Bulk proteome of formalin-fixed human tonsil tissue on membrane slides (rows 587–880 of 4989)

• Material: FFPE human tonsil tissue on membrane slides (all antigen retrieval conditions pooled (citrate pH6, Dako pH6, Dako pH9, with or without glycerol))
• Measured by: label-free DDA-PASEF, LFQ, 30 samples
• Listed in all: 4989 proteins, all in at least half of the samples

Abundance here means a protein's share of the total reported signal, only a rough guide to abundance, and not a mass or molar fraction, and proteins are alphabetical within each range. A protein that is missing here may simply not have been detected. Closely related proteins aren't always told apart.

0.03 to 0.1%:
gene_name	description
CIRBP	Cold-inducible RNA-binding protein
DLD	Dihydrolipoyl dehydrogenase, mitochondrial
GNG2	Guanine nucleotide-binding protein G(I)/G(S)/G(O) subunit gamma-2
GRHPR	Glyoxylate reductase/hydroxypyruvate reductase
LYZ	Lysozyme C
MVP	Major vault protein
NCF1/NCF1B/NCF1C	Neutrophil cytosol factor 1
OCIAD1	OCIA domain-containing protein 1
OSTF1	Osteoclast-stimulating factor 1
PRPF19	Pre-mRNA-processing factor 19
PSMC2	26S proteasome regulatory subunit 7
RPL37A	Large ribosomal subunit protein eL43
SEC22B	Vesicle-trafficking protein SEC22b
ST13/ST13P5/ST13P4	Hsc70-interacting protein
TPM1	Tropomyosin 1

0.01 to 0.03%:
gene_name	protein_name
ABHD14B	Putative protein-lysine deacylase ABHD14B
ACADVL	Very long-chain specific acyl-CoA dehydrogenase, mitochondrial
ACAT1	Acetyl-CoA acetyltransferase, mitochondrial
ACLY	ATP-citrate synthase
ACP1	Low molecular weight phosphotyrosine protein phosphatase
ACTR1A	Alpha-centractin
ADD1	Alpha-adducin
ADH5	Alcohol dehydrogenase class-3
AIP	AH receptor-interacting protein
AK2	Adenylate kinase 2, mitochondrial
AKR1A1	Aldo-keto reductase family 1 member A1
AKR1B1	Aldo-keto reductase family 1 member B1
AKR7A2	Aflatoxin B1 aldehyde reductase member 2
ALOX5AP	Arachidonate 5-lipoxygenase-activating protein
ANXA11	Annexin A11
ANXA7	Annexin A7
APOA2	Apolipoprotein A-II
APRT	Adenine phosphoribosyltransferase
ARF4	ADP-ribosylation factor 4
ARF5	ADP-ribosylation factor 5
ARHGEF1	Rho guanine nucleotide exchange factor 1
ARL8A	ADP-ribosylation factor-like protein 8A
ARPC5	Actin-related protein 2/3 complex subunit 5
ATP1A1	Sodium/potassium-transporting ATPase subunit alpha-1
ATP5F1C	ATP synthase F(1) complex subunit gamma, mitochondrial
ATP5F1D	ATP synthase F(1) complex subunit delta, mitochondrial
ATP5MF	ATP synthase F(0) complex subunit f, mitochondrial
ATP5PB	ATP synthase peripheral stalk subunit b, mitochondrial
ATP5PF	ATP synthase peripheral stalk subunit F6, mitochondrial
ATP5PO	ATP synthase peripheral stalk subunit OSCP, mitochondrial
ATP6V1A	V-type proton ATPase catalytic subunit A
ATP6V1B2	V-type proton ATPase subunit B, brain isoform
B2M	Beta-2-microglobulin
BGN	Biglycan
BLVRA	Biliverdin reductase A
BUB3	Mitotic checkpoint protein BUB3
CAND1	Cullin-associated NEDD8-dissociated protein 1
CAPN2	Calpain-2 catalytic subunit
CAPNS1	Calpain small subunit 1
CARHSP1	Calcium-regulated heat-stable protein 1
CAST	Calpastatin
CAVIN1	Caveolae-associated protein 1
CC2D1A	Coiled-coil and C2 domain-containing protein 1A
CCT3	T-complex protein 1 subunit gamma
CCT5	T-complex protein 1 subunit epsilon
CCT7	T-complex protein 1 subunit eta
CD37	Leukocyte antigen CD37
CKAP4	Cytoskeleton-associated protein 4
CLTA	Clathrin light chain A
CNP	2',3'-cyclic-nucleotide 3'-phosphodiesterase
COPA	Coatomer subunit alpha
COPB1	Coatomer subunit beta
COPG1	Coatomer subunit gamma-1
COX5B	Cytochrome c oxidase subunit 5B, mitochondrial
CPNE1	Copine-1
CPSF6	Cleavage and polyadenylation specificity factor subunit 6
CR1	Complement receptor type 1
CR2	Complement receptor type 2
CROCC	Rootletin
CS	Citrate synthase, mitochondrial
CSE1L	Exportin-2
CSRP1	Cysteine and glycine-rich protein 1
CSRP2	Cysteine and glycine-rich protein 2
CTNNA1	Catenin alpha-1
CTNND1	Catenin delta-1
CTSG	Cathepsin G
CYB5B	Cytochrome b5 type B
CYFIP2	Cytoplasmic FMR1-interacting protein 2
DARS1	Aspartate--tRNA ligase, cytoplasmic
DCK	Deoxycytidine kinase
DCTN1	Dynactin subunit 1
DCTN2	Dynactin subunit 2
DDT/DDTL	D-dopachrome decarboxylase
DDX39B	Spliceosome RNA helicase DDX39B
DDX5	Probable ATP-dependent RNA helicase DDX5
DDX6	Probable ATP-dependent RNA helicase DDX6
DHX15	ATP-dependent RNA helicase DHX15
DNM2	Dynamin-2
DOCK2	Dedicator of cytokinesis protein 2
DSC2	Desmocollin-2
DYNC1H1	Cytoplasmic dynein 1 heavy chain 1
DYNC1I2	Cytoplasmic dynein 1 intermediate chain 2
ECHS1	Enoyl-CoA hydratase, mitochondrial
EEF1A2	Elongation factor 1-alpha 2
EIF1/EIF1B	Eukaryotic translation initiation factor 1
EIF3C/EIF3CL	Eukaryotic translation initiation factor 3 subunit C
EIF3D	Eukaryotic translation initiation factor 3 subunit D
EIF3F	Eukaryotic translation initiation factor 3 subunit F
EIF4B	Eukaryotic translation initiation factor 4B
EIF4H	Eukaryotic translation initiation factor 4H
EIF6	Eukaryotic translation initiation factor 6
EML4	Echinoderm microtubule-associated protein-like 4
ENSA	Alpha-endosulfine
EPB41L2	Band 4.1-like protein 2
ERP44	Endoplasmic reticulum resident protein 44
ESYT1	Extended synaptotagmin-1
ETFA	Electron transfer flavoprotein subunit alpha, mitochondrial
ETFB	Electron transfer flavoprotein subunit beta
ETHE1	Persulfide dioxygenase ETHE1, mitochondrial
EVL	Ena/VASP-like protein
FABP5	Fatty acid-binding protein 5
FARSB	Phenylalanine--tRNA ligase beta subunit
FBL	rRNA 2'-O-methyltransferase fibrillarin
FDPS	Farnesyl pyrophosphate synthase
FGD2	FYVE, RhoGEF and PH domain-containing protein 2
FKBP1A	Peptidyl-prolyl cis-trans isomerase FKBP1A
FSCN1	Fascin
G3BP1	Ras GTPase-activating protein-binding protein 1
GALK1	Galactokinase
GDI1	Rab GDP dissociation inhibitor alpha
GET3	ATPase GET3
GLOD4	Glyoxalase domain-containing protein 4
GLRX	Glutaredoxin-1
GNAI3	Guanine nucleotide-binding protein G(i) subunit alpha-3
GNB2	Guanine nucleotide-binding protein G(I)/G(S)/G(T) subunit beta-2
GORASP2	Golgi reassembly-stacking protein 2
GOT2	Aspartate aminotransferase, mitochondrial
GRB2	Growth factor receptor-bound protein 2
GSTM2	Glutathione S-transferase Mu 2
GYS1	Glycogen [starch] synthase, muscle
H2AX/H2AC1	Histone H2AX
H3C15	Histone H3.2
HADHB	Trifunctional enzyme subunit beta, mitochondrial
HBG1/HBG2	Hemoglobin subunit gamma-1
HDLBP	Vigilin
HELZ2	3'-5' exoribonuclease HELZ2
HINT2	Adenosine 5'-monophosphoramidase HINT2
HLA-DPA1	HLA class II histocompatibility antigen, DP alpha 1 chain
HLA-DQB1	HLA class II histocompatibility antigen, DQ beta 1 chain
HMGN4	High mobility group nucleosome-binding domain-containing protein 4
HNRNPH2	Heterogeneous nuclear ribonucleoprotein H2
HNRNPH3	Heterogeneous nuclear ribonucleoprotein H3
HNRNPUL1	Heterogeneous nuclear ribonucleoprotein U-like protein 1
HPCAL1/HPCA	Hippocalcin-like protein 1
HPX	Hemopexin
HSPA4	Heat shock 70 kDa protein 4
IDH1	Isocitrate dehydrogenase [NADP] cytoplasmic
IDH3A	Isocitrate dehydrogenase [NAD] subunit alpha, mitochondrial
IGHG2	Immunoglobulin heavy constant gamma 2
IL1RN	Interleukin-1 receptor antagonist protein
IMMT	MICOS complex subunit MIC60
IMPDH2	Inosine-5'-monophosphate dehydrogenase 2
ITGB1	Integrin beta-1
ITPKC	Inositol-trisphosphate 3-kinase C
JCHAIN	Immunoglobulin J chain
KARS1	Lysine--tRNA ligase
L1CAM	Neural cell adhesion molecule L1
LAMC1	Laminin subunit gamma-1
LBR	Delta(14)-sterol reductase LBR
LGALS3	Galectin-3
LMAN1	Protein ERGIC-53
LMNB2	Lamin-B2
LRRC59	Leucine-rich repeat-containing protein 59
MAP4	Microtubule-associated protein 4
MAT2A	S-adenosylmethionine synthase isoform type-2
MCM6	DNA replication licensing factor MCM6
MECP2	Methyl-CpG-binding protein 2
MMS19	MMS19 nucleotide excision repair protein homolog
MNDA	Myeloid cell nuclear differentiation antigen
MTAP	S-methyl-5'-thioadenosine phosphorylase
MTHFD1	C-1-tetrahydrofolate synthase, cytoplasmic
MX1	Interferon-induced GTP-binding protein Mx1
MYH10	Myosin-10
MYO9B	Unconventional myosin-IXb
NAGK	N-acetyl-D-glucosamine kinase
NAP1L4	Nucleosome assembly protein 1-like 4
NDUFS3	NADH dehydrogenase [ubiquinone] iron-sulfur protein 3, mitochondrial
NDUFS4	NADH dehydrogenase [ubiquinone] iron-sulfur protein 4, mitochondrial
NDUFV2	NADH dehydrogenase [ubiquinone] flavoprotein 2, mitochondrial
NHERF1	Na(+)/H(+) exchange regulatory cofactor NHE-RF1
NUMA1	Nuclear mitotic apparatus protein 1
OGDH	2-oxoglutarate dehydrogenase complex component E1
ORM1	Alpha-1-acid glycoprotein 1
PAFAH1B1	Platelet-activating factor acetylhydrolase IB subunit beta
PCNA	Proliferating cell nuclear antigen
PDCD4	Programmed cell death protein 4
PDCD6	Programmed cell death protein 6
PDCD6IP	Programmed cell death 6-interacting protein
PDHB	Pyruvate dehydrogenase E1 component subunit beta, mitochondrial
PFKL	ATP-dependent 6-phosphofructokinase, liver type
PGRMC2	Membrane-associated progesterone receptor component 2
PHPT1	14 kDa phosphohistidine phosphatase
PLCG2	1-phosphatidylinositol 4,5-bisphosphate phosphodiesterase gamma-2
PLG	Plasminogen
PML	Protein PML
PPA1	Inorganic pyrophosphatase
PPP1R18	Phostensin
PPP2R1A	Serine/threonine-protein phosphatase 2A 65 kDa regulatory subunit A alpha isoform
PRPS2	Ribose-phosphate pyrophosphokinase 2
PRPSAP2	Phosphoribosyl pyrophosphate synthase-associated protein 2
PSMA3	Proteasome subunit alpha type-3
PSMA6	Proteasome subunit alpha type-6
PSMB4	Proteasome subunit beta type-4
PSMC4	26S proteasome regulatory subunit 6B
PSMD12	26S proteasome non-ATPase regulatory subunit 12
PSMD2	26S proteasome non-ATPase regulatory subunit 2
PSMD3	26S proteasome non-ATPase regulatory subunit 3
PSPC1	Paraspeckle component 1
PTDSS2	Phosphatidylserine synthase 2
PTGES3	Prostaglandin E synthase 3
PTGR2	Prostaglandin reductase 2
PTMA	Prothymosin alpha
PTPA	Serine/threonine-protein phosphatase 2A activator
PYCARD	Apoptosis-associated speck-like protein containing a CARD
RAB11B/RAB11A	Ras-related protein Rab-11B
RAB14	Ras-related protein Rab-14
RAB1A	Ras-related protein Rab-1A
RAB2A	Ras-related protein Rab-2A
RAB6A	Ras-related protein Rab-6A
RAB8B	Ras-related protein Rab-8B
RALY	RNA-binding protein Raly
RANBP1	Ran-specific GTPase-activating protein
RBM14	RNA-binding protein 14
RCSD1	CapZ-interacting protein
REEP5	Receptor expression-enhancing protein 5
RO60	RNA-binding protein RO60
ROCK1	Rho-associated protein kinase 1
RPA1	Replication protein A 70 kDa DNA-binding subunit
RPL10	Ribosomal protein L10
RPL21	Large ribosomal subunit protein eL21
RPL22	Large ribosomal subunit protein eL22
RPL26	Large ribosomal subunit protein uL24
RPL27	Large ribosomal subunit protein eL27
RPL32	Large ribosomal subunit protein eL32
RPL35	Large ribosomal subunit protein uL29
RPL36	Large ribosomal subunit protein eL36
RPL36AL/RPL36A	Ribosomal protein eL42-like
RPN1	Dolichyl-diphosphooligosaccharide--protein glycosyltransferase subunit 1
RPS11	Small ribosomal subunit protein uS17
RPS17	Small ribosomal subunit protein eS17
RRBP1	Ribosome-binding protein 1
RTCA	RNA 3'-terminal phosphate cyclase
RTCB	RNA-splicing ligase RtcB homolog
S100A14	Protein S100-A14
SARS1	Serine--tRNA ligase, cytoplasmic
SEPTIN1	Septin-1
SERPINB2	Plasminogen activator inhibitor 2
SF3B2	Splicing factor 3B subunit 2
SF3B3	Splicing factor 3B subunit 3
SFXN1	Sideroflexin-1
SHMT2	Serine hydroxymethyltransferase, mitochondrial
SKP1	S-phase kinase-associated protein 1
SLC25A5	ADP/ATP translocase 2
SLC2A1	Solute carrier family 2, facilitated glucose transporter member 1
SLTM	SAFB-like transcription modulator
SMU1	WD40 repeat-containing protein SMU1
SND1	Staphylococcal nuclease domain-containing protein 1
SNRNP200	U5 small nuclear ribonucleoprotein 200 kDa helicase
SNRPA1	U2 small nuclear ribonucleoprotein A'
SNRPD1	Small nuclear ribonucleoprotein Sm D1
SRSF11	Serine/arginine-rich splicing factor 11
SRSF7	Serine/arginine-rich splicing factor 7
SSB	Lupus La protein
SSBP1	Single-stranded DNA-binding protein, mitochondrial
SSR4	Translocon-associated protein subunit delta
STAT1	Signal transducer and activator of transcription 1-alpha/beta
SULT1A4/SULT1A3	Sulfotransferase 1A4
SWAP70	Switch-associated protein 70
TACC1	Transforming acidic coiled-coil-containing protein 1
TBCC	Tubulin-specific chaperone C
TFG	Protein TFG
TPD52L2	Tumor protein D54
TRA2B	Transformer-2 protein homolog beta
TRIM29	Tripartite motif-containing protein 29
TWF2	Twinfilin-2
TXNL1	Thioredoxin-like protein 1
UBE2V1	Ubiquitin-conjugating enzyme E2 variant 1
UFD1	Ubiquitin recognition factor in ER-associated degradation protein 1
UGGT1	UDP-glucose:glycoprotein glucosyltransferase 1
UQCRC1	Cytochrome b-c1 complex subunit 1, mitochondrial
USP14	Ubiquitin carboxyl-terminal hydrolase 14
USP5	Ubiquitin carboxyl-terminal hydrolase 5
VPS13C	Intermembrane lipid transfer protein VPS13C
WAS	Actin nucleation-promoting factor WAS
WDR5	WD repeat-containing protein 5
WDR82	WD repeat-containing protein 82
ZC3HAV1	Zinc finger CCCH-type antiviral protein 1
ZNF207	BUB3-interacting and GLEBS motif-containing protein ZNF207
ZYX	Zyxin